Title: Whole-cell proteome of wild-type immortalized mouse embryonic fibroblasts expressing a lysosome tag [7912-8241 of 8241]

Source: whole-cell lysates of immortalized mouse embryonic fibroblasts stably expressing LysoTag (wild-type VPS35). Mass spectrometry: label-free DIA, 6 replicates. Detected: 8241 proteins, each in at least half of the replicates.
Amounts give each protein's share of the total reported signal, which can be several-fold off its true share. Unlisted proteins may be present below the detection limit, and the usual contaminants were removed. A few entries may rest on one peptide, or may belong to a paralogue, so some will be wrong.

rank,gene_name,accession,protein_name,amount (ppm),detected_in
7912,Tafazzin,Q91WF0,Tafazzin,1.2,5/6
7913,Pcgf5,Q3UK78,Polycomb group RING finger protein 5,1.2,6/6
7914,Rgl2,Q61193,Ral guanine nucleotide dissociation stimulator-like 2,1.2,6/6
7915,Pnpla7,A2AJ88,Patatin-like phospholipase domain-containing protein 7,1.2,6/6
7916,Oaf,Q8QZR4,Out at first protein homolog,1.2,3/6
7917,Taf11,Q99JX1,Transcription initiation factor TFIID subunit 11,1.2,4/6
7918,Cacnb3/Cacnb1,P54285,Voltage-dependent L-type calcium channel subunit beta-3,1.2,6/6
7919,Ociad2,Q9D8W7,OCIA domain-containing protein 2,1.2,3/6
7920,Dhtkd1,A2ATU0,2-oxoadipate dehydrogenase complex component E1,1.2,5/6
7921,Agtpbp1,Q641K1,Cytosolic carboxypeptidase 1,1.2,6/6
7922,Esco1,Q69Z69,N-acetyltransferase ESCO1,1.1,6/6
7923,Vldlr,P98156,Very low-density lipoprotein receptor,1.1,6/6
7924,Cox11,Q6P8I6,"Cytochrome c oxidase assembly protein COX11, mitochondrial",1.1,4/6
7925,Cln3,Q61124,Battenin,1.1,6/6
7926,Peg10,Q7TN75,Retrotransposon-derived protein PEG10,1.1,6/6
7927,Gdpd5,Q640M6,Glycerophosphodiester phosphodiesterase domain-containing protein 5,1.1,6/6
7928,Htra1,Q9R118,Serine protease HTRA1,1.1,6/6
7929,Entpd6,Q3U0P5,Ectonucleoside triphosphate diphosphohydrolase 6,1.1,6/6
7930,Dhx32,Q8BZS9,Putative pre-mRNA-splicing factor ATP-dependent RNA helicase DHX32,1.1,6/6
7931,Nprl2,Q9WUE4,GATOR1 complex protein NPRL2,1.1,6/6
7932,Hsd3b7,Q9EQC1,3 beta-hydroxysteroid dehydrogenase type 7,1.1,6/6
7933,Ctsk,P55097,Cathepsin K,1.1,3/6
7934,Six5,P70178,Homeobox protein SIX5,1.1,6/6
7935,Tmem219,Q9D123,Insulin-like growth factor-binding protein 3 receptor,1.1,6/6
7936,Gpcpd1,Q8C0L9,Glycerophosphocholine phosphodiesterase GPCPD1,1.1,6/6
7937,Cpap,Q569L8,Centrosomal P4.1-associated protein,1.1,6/6
7938,Lpin3,Q99PI4,Phosphatidate phosphatase LPIN3,1.1,6/6
7939,Mis18a,Q9CZJ6,Protein Mis18-alpha,1.1,6/6
7940,Lrrc49,Q91YK0,Leucine-rich repeat-containing protein 49,1.1,6/6
7941,Gga3,Q8BMI3,ADP-ribosylation factor-binding protein GGA3,1.1,6/6
7942,C1ra,Q8CG16,Complement C1r-A subcomponent,1.1,6/6
7943,Msantd3,Q9CR78,Myb/SANT-like DNA-binding domain-containing protein 3,1.1,6/6
7944,Rbm4b,Q8VE92,RNA-binding protein 4B,1.1,3/6
7945,Smc1b,Q920F6,Structural maintenance of chromosomes protein 1B,1.1,6/6
7946,Cep83,Q9D5R3,Centrosomal protein of 83 kDa,1.1,6/6
7947,Srr,Q9QZX7,Serine racemase,1.1,6/6
7948,Stbd1,Q8C7E7,Starch-binding domain-containing protein 1,1.1,4/6
7949,Map4k2,Q61161,Mitogen-activated protein kinase kinase kinase kinase 2,1.1,6/6
7950,Ccdc15,Q8C9M2,Coiled-coil domain-containing protein 15,1.1,4/6
7951,Sinhcaf,Q8C8M1,SIN3-HDAC complex-associated factor,1.1,6/6
7952,Fgf7,P36363,Fibroblast growth factor 7,1.1,5/6
7953,Cebpg,P53568,CCAAT/enhancer-binding protein gamma,1.1,6/6
7954,Tead4,Q62296,Transcriptional enhancer factor TEF-3,1.1,5/6
7955,Plk4,Q64702,Serine/threonine-protein kinase PLK4,1.1,6/6
7956,Cep164,Q5DU05,Centrosomal protein of 164 kDa,1.1,5/6
7957,Twist2,Q9D030,Twist-related protein 2,1.1,6/6
7958,Znf185,Q62394,Zinc finger protein 185,1,5/6
7959,Ern1,Q9EQY0,Serine/threonine-protein kinase/endoribonuclease IRE1,1,6/6
7960,Dnase1l1,Q9D7J6,Deoxyribonuclease-1-like 1,1,6/6
7961,Slc38a9,Q8BGD6,Neutral amino acid transporter 9,1,5/6
7962,Atxn7,Q8R4I1,Ataxin-7,1,6/6
7963,Mynn,Q99MD8,Myoneurin,1,6/6
7964,Stmp1,P0DP99,Short transmembrane mitochondrial protein 1,1,6/6
7965,Tspan5,P62080,Tetraspanin-5,1,6/6
7966,Adcy7,P51829,Adenylate cyclase type 7,1,6/6
7967,Fan1,Q69ZT1,Fanconi-associated nuclease 1,1,6/6
7968,Rpap2,Q8VC34,Putative RNA polymerase II subunit B1 CTD phosphatase Rpap2,1,6/6
7969,Ttll4,Q80UG8,Tubulin monoglutamylase TTLL4,1,6/6
7970,Col8a2,P25318,Collagen alpha-2(VIII) chain,1,6/6
7971,Bbs2,Q9CWF6,BBSome complex member BBS2,1,6/6
7972,Pet117,P0DJF2,"Protein PET117 homolog, mitochondrial",1,4/6
7973,Foxo3,Q9WVH4,Forkhead box protein O3,1,6/6
7974,Nphp1,Q9QY53,Nephrocystin-1,1,5/6
7975,Hps3,Q91VB4,BLOC-2 complex member HPS3,1,6/6
7976,Frmd5,Q6P5H6,FERM domain-containing protein 5,1,6/6
7977,Smim12,Q78RX3,Small integral membrane protein 12,1,6/6
7978,Rnf150,Q5DTZ6,RING finger protein 150,1,5/6
7979,Gatc,Q8CBY0,"Glutamyl-tRNA(Gln) amidotransferase subunit C, mitochondrial",1,5/6
7980,Avpi1,Q9D7H4,Arginine vasopressin-induced protein 1,1,6/6
7981,Rnase4,Q9JJH1,Ribonuclease 4,1,6/6
7982,Epha7,Q61772,Ephrin type-A receptor 7,1,6/6
7983,Sesn1,P58006,Sestrin-1,0.99,6/6
7984,Ing1,Q9QXV3,Inhibitor of growth protein 1,0.99,6/6
7985,Fgfrl1,Q91V87,Fibroblast growth factor receptor-like 1,0.98,6/6
7986,Znf639,Q99KZ6,Zinc finger protein 639,0.98,5/6
7987,Cox7b,P56393,"Cytochrome c oxidase subunit 7B, mitochondrial",0.98,5/6
7988,Xpc,P51612,DNA repair protein complementing XP-C cells homolog,0.98,6/6
7989,Jmjd7,P0C872,Bifunctional peptidase and (3S)-lysyl hydroxylase Jmjd7,0.98,6/6
7990,Cgn,P59242,Cingulin,0.98,6/6
7991,Atg9a,Q68FE2,Autophagy-related protein 9A,0.97,6/6
7992,Ppp1r13b,Q62415,Apoptosis-stimulating of p53 protein 1,0.97,6/6
7993,Snapc1,Q8K0S9,snRNA-activating protein complex subunit 1,0.97,6/6
7994,Flt1,P35969,Vascular endothelial growth factor receptor 1,0.97,4/6
7995,Lpin2,Q99PI5,Phosphatidate phosphatase LPIN2,0.96,4/6
7996,Snrk,Q8VDU5,SNF-related serine/threonine-protein kinase,0.96,6/6
7997,Cacna1c,Q01815,Voltage-dependent L-type calcium channel subunit alpha-1C,0.96,6/6
7998,Cenpm,Q9CQA0,Centromere protein M,0.95,6/6
7999,Pof1b,Q8K4L4,Protein POF1B,0.95,3/6
8000,Nlgn2/Nlgn1,Q69ZK9,Neuroligin-2,0.95,6/6
8001,Traf3,Q60803,TNF receptor-associated factor 3,0.94,6/6
8002,Ccndbp1,Q3TVC7,Cyclin-D1-binding protein 1,0.94,6/6
8003,Ino80d,Q66JY2,INO80 complex subunit D,0.94,5/6
8004,Polm,Q9JIW4,DNA-directed DNA/RNA polymerase mu,0.94,6/6
8005,Pla2g6,P97819,85/88 kDa calcium-independent phospholipase A2,0.94,6/6
8006,Ppp2r3c,Q9JK24,Serine/threonine-protein phosphatase 2A regulatory subunit B'' subunit gamma,0.94,3/6
8007,Fam219a,Q9D772,Protein FAM219A,0.93,6/6
8008,Btg3,P50615,Protein BTG3,0.93,6/6
8009,Phospho2,Q9D9M5,Pyridoxal phosphate phosphatase PHOSPHO2,0.93,6/6
8010,Cdc7,Q9Z0H0,Cell division cycle 7-related protein kinase,0.92,6/6
8011,Tshz3,Q8CGV9,Teashirt homolog 3,0.92,6/6
8012,H2bc21/H2bc26/H2bu2,Q64524,Histone H2B type 2-E,0.92,6/6
8013,Spata6,Q3U6K5,Spermatogenesis-associated protein 6,0.92,5/6
8014,Togaram1,Q6A070,TOG array regulator of axonemal microtubules protein 1,0.91,5/6
8015,Tubb3,Q9ERD7,Tubulin beta-3 chain,0.91,4/6
8016,Endov,Q8C9A2,Endonuclease V,0.91,6/6
8017,Cebpd,Q00322,CCAAT/enhancer-binding protein delta,0.9,5/6
8018,Atraid,Q6PGD0,All-trans retinoic acid-induced differentiation factor,0.9,5/6
8019,Flrt1,Q6RKD8,Leucine-rich repeat transmembrane protein FLRT1,0.9,6/6
8020,Garem1,Q3UFT3,GRB2-associated and regulator of MAPK protein,0.9,6/6
8021,Ift57,Q8BXG3,Intraflagellar transport protein 57 homolog,0.89,3/6
8022,Zdhhc12,Q8VC90,Palmitoyltransferase ZDHHC12,0.89,5/6
8023,Fam13b,Q8K2H3,Protein FAM13B,0.89,6/6
8024,Sorl1,O88307,Sortilin-related receptor,0.89,6/6
8025,Bbs4,Q8C1Z7,BBSome complex member BBS4,0.88,5/6
8026,Tmem208,Q9CR96,Transmembrane protein 208,0.88,6/6
8027,Bbs9,Q811G0,Protein PTHB1,0.87,5/6
8028,Rabl2,E9Q9D5,Rab-like protein 2A,0.87,6/6
8029,Gdf10,P97737,Growth/differentiation factor 10,0.86,6/6
8030,Oip5,A2AQ14,Protein Mis18-beta,0.86,6/6
8031,Q8R092,Q8R092,Protein C1orf43 homolog,0.86,6/6
8032,Inip,Q3TXT3,SOSS complex subunit C,0.86,6/6
8033,Adam8,Q05910,Disintegrin and metalloproteinase domain-containing protein 8,0.85,6/6
8034,Net1,Q9Z206,Neuroepithelial cell-transforming gene 1 protein,0.85,5/6
8035,Pgap4,Q91YV9,GPI-N-acetylgalactosamine transferase PGAP4,0.85,6/6
8036,Elovl6,Q920L5,Very long chain fatty acid elongase 6,0.84,6/6
8037,Trim29,Q8R2Q0,Tripartite motif-containing protein 29,0.84,3/6
8038,Skp2,Q9Z0Z3,S-phase kinase-associated protein 2,0.84,6/6
8039,Esrp2,Q8K0G8,Epithelial splicing regulatory protein 2,0.84,6/6
8040,Ltbr,P50284,Tumor necrosis factor receptor superfamily member 3,0.84,6/6
8041,Cdh17,Q9R100,Cadherin-17,0.83,6/6
8042,Klhl29,Q80T74,Kelch-like protein 29,0.83,5/6
8043,Cspp1,B2RX88,Centrosome and spindle pole associated protein 1,0.83,3/6
8044,Dtwd1,Q9D8U7,tRNA-uridine aminocarboxypropyltransferase 1,0.82,6/6
8045,Dcbld1,Q9D4J3,"Discoidin, CUB and LCCL domain-containing protein 1",0.81,6/6
8046,Lzts3,A2AHG0,Leucine zipper putative tumor suppressor 3,0.81,5/6
8047,Rara,P11416,Retinoic acid receptor alpha,0.81,6/6
8048,Mcph1,Q7TT79,Microcephalin,0.81,4/6
8049,Zbtb4,Q5F293,Zinc finger and BTB domain-containing protein 4,0.8,6/6
8050,Katnbl1,Q9CWJ3,KATNB1-like protein 1,0.8,5/6
8051,Ptprn,Q60673,Receptor-type tyrosine-protein phosphatase-like N,0.8,5/6
8052,Rbm12b1,Q80YR9,RNA-binding protein 12B-A,0.8,6/6
8053,Tmem176a,Q9DCS1,Transmembrane protein 176A,0.8,4/6
8054,Gtf3a,Q8VHT7,Transcription factor IIIA,0.8,6/6
8055,Dmwd,Q08274,Dystrophia myotonica WD repeat-containing protein,0.79,6/6
8056,Cend1,Q9JKC6,Cell cycle exit and neuronal differentiation protein 1,0.79,4/6
8057,Rpgrip1l,Q8CG73,Protein fantom,0.79,6/6
8058,Mblac2,Q8BL86,Acyl-coenzyme A thioesterase MBLAC2,0.79,4/6
8059,Pik3ip1,Q7TMJ8,Phosphoinositide-3-kinase-interacting protein 1,0.79,6/6
8060,Cyp26b1,Q811W2,Cytochrome P450 26B1,0.79,5/6
8061,Traf4,Q61382,TNF receptor-associated factor 4,0.79,6/6
8062,C1s1,Q8CG14,Complement C1s-1 subcomponent,0.78,3/6
8063,Vangl2,Q91ZD4,Vang-like protein 2,0.78,6/6
8064,Kmt5b,Q3U8K7,Histone-lysine N-methyltransferase KMT5B,0.78,6/6
8065,Coq8a,Q60936,"Atypical kinase COQ8A, mitochondrial",0.78,6/6
8066,Tspyl2,Q7TQI8,Testis-specific Y-encoded-like protein 2,0.77,6/6
8067,Usp11,Q99K46,Ubiquitin carboxyl-terminal hydrolase 11,0.77,6/6
8068,Rusc1,Q8BG26,AP-4 complex accessory subunit RUSC1,0.77,4/6
8069,Zbp1,Q9QY24,Z-DNA-binding protein 1,0.77,6/6
8070,Panx1,Q9JIP4,Pannexin-1,0.77,6/6
8071,Klhdc10,Q6PAR0,Kelch domain-containing protein 10,0.76,6/6
8072,Atp5mc1,Q9CR84,"ATP synthase F(0) complex subunit C1, mitochondrial",0.76,5/6
8073,Serac1,Q3U213,Protein SERAC1,0.76,5/6
8074,Acvr2a,P27038,Activin receptor type-2A,0.76,5/6
8075,Wsb2,O54929,WD repeat and SOCS box-containing protein 2,0.75,5/6
8076,Otud1,Q9CUB6,OTU domain-containing protein 1,0.75,6/6
8077,Nuak1,Q641K5,NUAK family SNF1-like kinase 1,0.74,4/6
8078,Rit1,P70426,GTP-binding protein Rit1,0.74,6/6
8079,Disp1,Q3TDN0,Protein dispatched homolog 1,0.74,5/6
8080,Cgrrf1,Q8BMJ7,Cell growth regulator with RING finger domain protein 1,0.74,6/6
8081,Utp14b,Q6EJB6,U3 small nucleolar RNA-associated protein 14 homolog B,0.73,6/6
8082,Fbf1,A2A870,Fas-binding factor 1,0.73,5/6
8083,Lrp8,Q924X6,Low-density lipoprotein receptor-related protein 8,0.73,3/6
8084,Mettl5,Q8K1A0,rRNA N(6)-adenosine-methyltransferase METTL5,0.73,6/6
8085,Usp45,Q8K387,Ubiquitin carboxyl-terminal hydrolase 45,0.72,6/6
8086,Slc45a4,Q0P5V9,Solute carrier family 45 member 4,0.72,6/6
8087,Sesn3,Q9CYP7,Sestrin-3,0.72,6/6
8088,Nudt17,Q9CWD3,m7GpppN-mRNA hydrolase NUDT17,0.72,4/6
8089,Arl4c,P61208,ADP-ribosylation factor-like protein 4C,0.71,4/6
8090,Radil,Q69Z89,Ras-associating and dilute domain-containing protein,0.71,5/6
8091,Rad54l2,Q99NG0,Helicase ARIP4,0.71,5/6
8092,Ube2d2,P62838,Ubiquitin-conjugating enzyme E2 D2,0.7,6/6
8093,Klf10,O89091,Krueppel-like factor 10,0.69,6/6
8094,Borcs7,Q9CRC6,BLOC-1-related complex subunit 7,0.69,5/6
8095,Bach1,P97302,Transcription regulator protein BACH1,0.69,5/6
8096,Tmem127,Q8BGP5,Transmembrane protein 127,0.68,5/6
8097,Csgalnact1,Q8BJQ9,Chondroitin sulfate N-acetylgalactosaminyltransferase 1,0.68,6/6
8098,Enpep,P16406,Glutamyl aminopeptidase,0.68,4/6
8099,Leprotl1,Q9CQ74,Leptin receptor overlapping transcript-like 1,0.68,6/6
8100,Ccdc85c,E9Q6B2,Coiled-coil domain-containing protein 85C,0.68,6/6
8101,Inhba,Q04998,Inhibin beta A chain,0.67,4/6
8102,Igfbp1,P47876,Insulin-like growth factor-binding protein 1,0.67,5/6
8103,Elf4,Q9Z2U4,ETS-related transcription factor Elf-4,0.66,5/6
8104,Klf2,Q60843,Krueppel-like factor 2,0.66,4/6
8105,Pttg1,Q9CQJ7,Securin,0.65,6/6
8106,Dnajb9,Q9QYI6,DnaJ homolog subfamily B member 9,0.65,6/6
8107,D2hgdh,Q8CIM3,"D-2-hydroxyglutarate dehydrogenase, mitochondrial",0.65,5/6
8108,Hs6st1,Q9QYK5,Heparan-sulfate 6-O-sulfotransferase 1,0.65,6/6
8109,Abca1,P41233,Phospholipid-transporting ATPase ABCA1,0.65,4/6
8110,Plcl1,Q3USB7,Inactive phospholipase C-like protein 1,0.65,6/6
8111,Lyset,Q8BH26,Lysosomal enzyme trafficking factor,0.65,3/6
8112,Nek2,O35942,Serine/threonine-protein kinase Nek2,0.65,4/6
8113,Cdip1,Q9DB75,Cell death-inducing p53-target protein 1,0.65,4/6
8114,Lcmt2,Q8BYR1,tRNA wybutosine-synthesizing protein 4,0.64,6/6
8115,Zc2hc1c,Q8CCG1,Zinc finger C2HC domain-containing protein 1C,0.64,3/6
8116,Sprtn,G3X912,DNA-dependent metalloprotease SPRTN,0.64,6/6
8117,Dolpp1,Q9JMF7,Dolichyldiphosphatase 1,0.64,6/6
8118,Gmip,Q6PGG2,GEM-interacting protein,0.63,6/6
8119,Traf6,P70196,TNF receptor-associated factor 6,0.63,6/6
8120,Cacna2d2,Q6PHS9,Voltage-dependent calcium channel subunit alpha-2/delta-2,0.62,6/6
8121,Ank1,Q02357,Ankyrin-1,0.62,6/6
8122,Etfbkmt,Q80ZM3,Electron transfer flavoprotein beta subunit lysine methyltransferase,0.62,4/6
8123,Q9CWB7,Q9CWB7,Glutaredoxin-like protein C5orf63 homolog,0.62,5/6
8124,Slc41a2,Q8BYR8,Solute carrier family 41 member 2,0.62,3/6
8125,Slf1,Q8R3P9,SMC5-SMC6 complex localization factor protein 1,0.61,5/6
8126,Rnf19a,P50636,E3 ubiquitin-protein ligase RNF19A,0.6,5/6
8127,Ppp1r15b,Q8BFW3,Protein phosphatase 1 regulatory subunit 15B,0.59,6/6
8128,Tiam1,Q60610,Rho guanine nucleotide exchange factor TIAM1,0.59,5/6
8129,Rnf34,Q99KR6,E3 ubiquitin-protein ligase RNF34,0.59,6/6
8130,Ttc38,A3KMP2,Tetratricopeptide repeat protein 38,0.58,6/6
8131,Znf467,Q8JZL0,Zinc finger protein 467,0.58,6/6
8132,Adh7,Q64437,All-trans-retinol dehydrogenase [NAD(+)] ADH7,0.57,4/6
8133,Ybx2,Q9Z2C8,Y-box-binding protein 2,0.56,6/6
8134,Kxd1,Q80XH1,KxDL motif-containing protein 1,0.56,6/6
8135,Lrrc17,Q9CXD9,Leucine-rich repeat-containing protein 17,0.56,5/6
8136,Pfkfb2/Pfkfb1/Pfkfb4,P70265,"6-phosphofructo-2-kinase/fructose-2,6-bisphosphatase 2",0.56,5/6
8137,Dyrk1b,Q9Z188,Dual specificity tyrosine-phosphorylation-regulated kinase 1B,0.56,6/6
8138,Chn1,Q91V57,N-chimaerin,0.56,4/6
8139,Gabpb1,Q00420,GA-binding protein subunit beta-1,0.55,5/6
8140,Foxp2,P58463,Forkhead box protein P2,0.55,4/6
8141,Ticrr,Q8BQ33,Treslin,0.55,6/6
8142,Rnf5,O35445,E3 ubiquitin-protein ligase RNF5,0.55,6/6
8143,Dchs1,E9PVD3,Protocadherin-16,0.55,6/6
8144,Slc52a2,Q9D8F3,"Solute carrier family 52, riboflavin transporter, member 2",0.54,6/6
8145,Lpin1,Q91ZP3,Phosphatidate phosphatase LPIN1,0.54,6/6
8146,Slc25a28,Q8R0Z5,Mitoferrin-2,0.54,5/6
8147,Tstd2,Q3U269,Thiosulfate sulfurtransferase/rhodanese-like domain-containing protein 2,0.54,6/6
8148,Rin2,Q9D684,Ras and Rab interactor 2,0.53,6/6
8149,Dapk1,Q80YE7,Death-associated protein kinase 1,0.53,6/6
8150,Mettl8,A2AUU0,"tRNA N(3)-cytidine methyltransferase METTL8, mitochondrial",0.52,5/6
8151,Cpeb2,Q812E0,Cytoplasmic polyadenylation element-binding protein 2,0.52,6/6
8152,Ninj1,O70131,Ninjurin-1,0.52,6/6
8153,Notch3,Q61982,Neurogenic locus notch homolog protein 3,0.52,6/6
8154,Prkcq,Q02111,Protein kinase C theta type,0.51,4/6
8155,Ccdc14,Q8K2J4,Coiled-coil domain-containing protein 14,0.51,6/6
8156,Slc25a38,Q91XD8,Mitochondrial glycine transporter,0.51,4/6
8157,Dcaf12,Q8BGZ3,DDB1- and CUL4-associated factor 12,0.5,5/6
8158,Slf2,Q6P9P0,SMC5-SMC6 complex localization factor protein 2,0.49,4/6
8159,Slc24a3,Q99PD7,Sodium/potassium/calcium exchanger 3,0.49,6/6
8160,Akap7,Q7TN79,A-kinase anchor protein 7 isoform gamma,0.49,6/6
8161,Spc24,Q9D083,Kinetochore protein Spc24,0.48,5/6
8162,Sapcd2,Q9D818,Suppressor APC domain-containing protein 2,0.48,4/6
8163,Mlx,O08609,Max-like protein X,0.48,6/6
8164,Cdin1,Q3U4G0,CDAN1-interacting nuclease 1,0.48,6/6
8165,Rnf130,Q8VEM1,E3 ubiquitin-protein ligase RNF130,0.48,6/6
8166,Zdhhc15,Q8BGJ0,Palmitoyltransferase ZDHHC15,0.48,3/6
8167,Jrkl,B2RRL2,Jerky protein homolog-like,0.48,4/6
8168,Slc25a23,Q6GQS1,Mitochondrial adenyl nucleotide antiporter SLC25A23,0.47,3/6
8169,Zdhhc9,P59268,Palmitoyltransferase ZDHHC9,0.47,5/6
8170,Eln,P54320,Elastin,0.46,4/6
8171,Spata2,Q8K004,Spermatogenesis-associated protein 2,0.46,6/6
8172,Nuak2,Q8BZN4,NUAK family SNF1-like kinase 2,0.45,6/6
8173,Raet1d,Q9JI58,Retinoic acid early-inducible protein 1-delta,0.45,3/6
8174,Zar1,Q80SU3,Zygote arrest protein 1,0.42,3/6
8175,B3galt4,Q9Z0F0,"Beta-1,3-galactosyltransferase 4",0.42,6/6
8176,Dnaaf9,Q7TT23,Dynein axonemal assembly factor 9,0.42,6/6
8177,Deptor,Q570Y9,DEP domain-containing mTOR-interacting protein,0.42,6/6
8178,Cdkn2b,P55271,Cyclin-dependent kinase 4 inhibitor B,0.41,6/6
8179,Zfp14/Zfp82,P10755,Zinc finger protein 14,0.41,4/6
8180,Tmem131l,Q3U3D7,Transmembrane protein 131-like,0.41,6/6
8181,Entpd7,Q3TCT4,Ectonucleoside triphosphate diphosphohydrolase 7,0.41,3/6
8182,Coro2b,Q8BH44,Coronin-2B,0.41,4/6
8183,Mgmt,P26187,Methylated-DNA--protein-cysteine methyltransferase,0.41,4/6
8184,Abcb1a,P21447,ATP-dependent translocase ABCB1,0.4,6/6
8185,Slc2a6,Q3UDF0,"Solute carrier family 2, facilitated glucose transporter member 6",0.4,5/6
8186,Tnfrsf22,Q9ER62,Tumor necrosis factor receptor superfamily member 22,0.4,6/6
8187,Mindy2,Q6PDI6,Ubiquitin carboxyl-terminal hydrolase MINDY-2,0.4,6/6
8188,Wdfy1,E9Q4P1,WD repeat and FYVE domain-containing protein 1,0.39,6/6
8189,Anks3,Q9CZK6,Ankyrin repeat and SAM domain-containing protein 3,0.39,3/6
8190,Wbp1l,Q8BGW2,WW domain binding protein 1-like,0.38,6/6
8191,Pcsk7,Q61139,Proprotein convertase subtilisin/kexin type 7,0.38,4/6
8192,Orai1,Q8BWG9,Calcium release-activated calcium channel protein 1,0.38,6/6
8193,Slc36a4,Q8CH36,Neutral amino acid uniporter 4,0.37,5/6
8194,Pnpla2,Q8BJ56,Patatin-like phospholipase domain-containing protein 2,0.37,4/6
8195,N4bp3,Q8C7U1,NEDD4-binding protein 3,0.36,6/6
8196,Pold4,Q9CWP8,DNA polymerase delta subunit 4,0.36,5/6
8197,Spring1,Q8BTG6,SREBP regulating gene protein,0.34,3/6
8198,Marchf9,Q3TZ87,E3 ubiquitin-protein ligase MARCHF9,0.34,4/6
8199,Sppl3,Q9CUS9,Signal peptide peptidase-like 3,0.33,3/6
8200,Madd,Q80U28,MAP kinase-activating death domain protein,0.33,6/6
8201,Mdm4,O35618,Protein Mdm4,0.33,5/6
8202,Znrf2,Q71FD5,E3 ubiquitin-protein ligase ZNRF2,0.32,6/6
8203,Znf354b,Q9QXT9,Zinc finger protein 354B,0.32,6/6
8204,Ttll1,Q91V51,Polyglutamylase complex subunit TTLL1,0.32,3/6
8205,Gjb4,Q02738,Gap junction beta-4 protein,0.32,3/6
8206,Abhd17c,Q8VCV1,Alpha/beta hydrolase domain-containing protein 17C,0.31,5/6
8207,Nt5e,Q61503,5'-nucleotidase,0.31,4/6
8208,Cramp1,Q6PG95,Protein cramped-like,0.31,4/6
8209,Tm2d1,Q99MB3,TM2 domain-containing protein 1,0.29,4/6
8210,Dnajc28,Q8VCE1,DnaJ homolog subfamily C member 28,0.29,4/6
8211,Znf496,Q5SXI5,Zinc finger protein 496,0.28,5/6
8212,Limk2,O54785,LIM domain kinase 2,0.28,5/6
8213,Megf6,Q80V70,Multiple epidermal growth factor-like domains protein 6,0.28,3/6
8214,Dap,Q91XC8,Death-associated protein 1,0.26,5/6
8215,Bcdin3d,Q91YP1,RNA 5'-monophosphate methyltransferase,0.25,6/6
8216,Itgb2/Itgb7,P11835,Integrin beta-2,0.25,3/6
8217,Abca4,O35600,Retinal-specific phospholipid-transporting ATPase ABCA4,0.23,5/6
8218,Ror1,Q9Z139,Inactive tyrosine-protein kinase transmembrane receptor ROR1,0.23,5/6
8219,Shroom3,Q9QXN0,Protein Shroom3,0.23,6/6
8220,Etv3,Q8R4Z4,ETS translocation variant 3,0.23,6/6
8221,Eurl,Q9D7G4,Protein EURL homolog,0.2,4/6
8222,Mfsd12,Q3U481,Major facilitator superfamily domain-containing protein 12,0.19,3/6
8223,Las2,Q8CB14,Lung adenoma susceptibility protein 2,0.17,3/6
8224,Map9,Q3TRR0,Microtubule-associated protein 9,0.16,3/6
8225,Atp5mc2,P56383,"ATP synthase F(0) complex subunit C2, mitochondrial",0.16,4/6
8226,Znf568/Znf431/Zfp37/…,E9PYI1,Zinc finger protein 568,0.14,3/6
8227,CEFIP,D3Z1D3,Cardiac-enriched FHL2-interacting protein,0.14,3/6
8228,Bcl2l11,O54918,Bcl-2-like protein 11,0.14,3/6
8229,Snai2,P97469,Zinc finger protein SNAI2,0.14,4/6
8230,Slc36a1,Q8K4D3,Proton-coupled amino acid transporter 1,0.13,4/6
8231,Gtf3c6,Q9D8P7,General transcription factor 3C polypeptide 6,0.12,4/6
8232,Trpt1,Q8K3A2,tRNA 2'-phosphotransferase 1,0.12,3/6
8233,Slc16a7,O70451,Monocarboxylate transporter 2,0.12,4/6
8234,Uty,P79457,Histone demethylase UTY,0.11,3/6
8235,Pdgfb,P31240,Platelet-derived growth factor subunit B,0.11,4/6
8236,Smoc1,Q8BLY1,SPARC-related modular calcium-binding protein 1,0.087,3/6
8237,Tab3/Tab2,Q571K4,TGF-beta-activated kinase 1 and MAP3K7-binding protein 3,0.081,3/6
8238,Sfi1,Q3UZY0,Protein SFI1 homolog,0.079,3/6
8239,S100a14,Q9D2Q8,Protein S100-A14,0.077,4/6
8240,Zfp2,P08043,Zinc finger protein ZFP2,0.071,4/6
8241,Znf526,Q8BI66,Zinc finger protein 526,0.043,3/6